Uncharacterized protein (LOC101105383) in Ovis aries

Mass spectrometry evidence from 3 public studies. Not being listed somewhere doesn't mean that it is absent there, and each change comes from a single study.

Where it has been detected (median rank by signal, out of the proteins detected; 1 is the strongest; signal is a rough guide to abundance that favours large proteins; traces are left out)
  sperm  no. 320 of 580 (1 study)
  lymphatic muscle cells  no. 490 of 770 (1 study)
  liver  no. 1300 of 4800 (1 study)